Bordetella pertussis RisR (BP3222) deletion mutant versus wild type in the virulent phase

RisR, encoded by BP3222, is an OmpR-family response regulator of a two-component system in Bordetella pertussis. A deletion mutant of the Tohama I strain and its parent were both grown in Stainer-Scholte medium without magnesium sulfate, so the BvgAS system is active and the bacteria are in the virulent (Bvg+) phase. Whole-cell proteins were compared.

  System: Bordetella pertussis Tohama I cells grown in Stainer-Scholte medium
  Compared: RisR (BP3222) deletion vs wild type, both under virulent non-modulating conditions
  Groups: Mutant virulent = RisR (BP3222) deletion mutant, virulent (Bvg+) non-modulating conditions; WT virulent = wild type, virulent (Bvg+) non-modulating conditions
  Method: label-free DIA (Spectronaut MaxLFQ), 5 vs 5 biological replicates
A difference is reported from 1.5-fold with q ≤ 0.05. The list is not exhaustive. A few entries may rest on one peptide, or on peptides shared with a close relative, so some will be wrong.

Of 2347 proteins compared, 6 were higher and 18 lower in “Mutant virulent” than in “WT virulent”.

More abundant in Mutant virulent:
{"symbol": "BP2714", "accession": "Q7VVF5", "description": "Lipoprotein", "fold": "2.6x", "consistent_replicates": "5/5"}
{"symbol": "BP3575", "accession": "Q7VTG5", "description": "Exported protein", "fold": "2.1x", "consistent_replicates": "5/5"}
{"symbol": "BP3577", "accession": "Q7VTG3", "description": "ABC transporter ATP-binding protein", "fold": "1.7x", "consistent_replicates": "5/5"}
{"symbol": "BP0360", "accession": "Q7VSP3", "description": "Probable aldehyde dehydrogenase", "fold": "1.7x", "consistent_replicates": "5/5"}
{"symbol": "livF", "accession": "Q7VYP2", "description": "High-affinity branched-chain amino acid transport, ATP-binding protein", "fold": "1.6x", "consistent_replicates": "5/5"}
{"symbol": "phbB", "accession": "Q7VYZ9", "description": "Acetoacetyl-CoA reductase", "fold": "1.5x", "consistent_replicates": "5/5"}

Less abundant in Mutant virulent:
{"symbol": "ompR", "protein_id": "Q7VU98", "name": "Two component response regulator", "fold": "40x", "consistent_replicates": "5/5"}
{"symbol": "cheD", "protein_id": "Q7VST8", "name": "Probable chemoreceptor glutamine deamidase CheD", "fold": "4.8x", "consistent_replicates": "5/5"}
{"symbol": "mutY", "protein_id": "Q7VST7", "name": "Adenine DNA glycosylase", "fold": "3.9x", "consistent_replicates": "5/5"}
{"symbol": "BP3812", "protein_id": "Q7VSW0", "name": "Outer membrane efflux protein", "fold": "3.9x", "consistent_replicates": "5/5"}
{"symbol": "BP3815", "protein_id": "Q7VSV7", "name": "HlyD family secretion protein", "fold": "3.5x", "consistent_replicates": "5/5"}
{"symbol": "panC", "protein_id": "Q7VSV1", "name": "Pantothenate synthetase", "fold": "3.1x", "consistent_replicates": "5/5"}
{"symbol": "zapD", "protein_id": "P67690", "name": "Cell division protein ZapD", "fold": "3.1x", "consistent_replicates": "5/5"}
{"symbol": "coaE", "protein_id": "Q7VSV5", "name": "Dephospho-CoA kinase", "fold": "3x", "consistent_replicates": "5/5"}
{"symbol": "BP3838", "protein_id": "Q7VST5", "name": "UbiE/COQ5 methyltransferase family protein", "fold": "2.8x", "consistent_replicates": "5/5"}
{"symbol": "glpK", "protein_id": "Q7VSU7", "name": "Glycerol kinase", "fold": "2.8x", "consistent_replicates": "5/5"}
{"symbol": "ftsE", "protein_id": "Q7VSU0", "name": "Cell division ATP-binding protein FtsE", "fold": "2.5x", "consistent_replicates": "5/5"}
{"symbol": "BP3223", "protein_id": "Q7VU97", "name": "histidine kinase", "fold": "2.4x", "consistent_replicates": "5/5"}
{"symbol": "BP3837", "protein_id": "Q7VST6", "name": "HTH cro/C1-type domain-containing protein", "fold": "2.2x", "consistent_replicates": "5/5"}
{"symbol": "BP3833", "protein_id": "Q7VST9", "name": "Cell division protein FtsX", "fold": "2.2x", "consistent_replicates": "5/5"}
{"symbol": "BP3828", "protein_id": "Q7VSU4", "name": "Amino acid ABC transporter ATP-binding protein", "fold": "2.1x", "consistent_replicates": "5/5"}
{"symbol": "BP3829", "protein_id": "Q7VSU3", "name": "Amino acid ABC transporter permease protein", "fold": "2.1x", "consistent_replicates": "5/5"}
{"symbol": "BP3830", "protein_id": "Q7VSU2", "name": "Amino acid ABC transporter permease protein", "fold": "2x", "consistent_replicates": "5/5"}
{"symbol": "scpA", "protein_id": "Q7VSV0", "name": "Segregation and condensation protein A", "fold": "1.7x", "consistent_replicates": "5/5"}

The OmpR-family regulator falls about 40-fold, consistent with loss of the deleted gene, and the neighbouring histidine kinase BP3223 is also lower, possibly through a polar effect. Several products of a gene block spanning BP3812 to BP3838 decrease together, among them an outer membrane efflux protein, an HlyD-family protein, an amino acid ABC transporter and the FtsE/FtsX cell division pair. The comparison involves a single mutant strain against its parent.